== Carbonic anhydrase (Ca12), Rattus norvegicus [A0A8I6AH35] ==

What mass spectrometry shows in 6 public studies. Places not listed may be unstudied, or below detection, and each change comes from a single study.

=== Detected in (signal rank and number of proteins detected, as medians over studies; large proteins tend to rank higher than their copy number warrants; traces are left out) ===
* kidney [rank 810 of 6200 (4 studies, 530 to 900)]
* submandibular gland [rank 1300 of 4700 (1 study)]
* cultured neuronal cells [rank 3800 of 6300 (1 study)]

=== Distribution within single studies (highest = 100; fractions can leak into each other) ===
* kidney 100

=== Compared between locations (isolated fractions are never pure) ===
* kidney vs liver [Rattus norvegicus]: quantified only in kidney (n=3)
* lung vs kidney [Rattus norvegicus]: quantified only in kidney (n=4)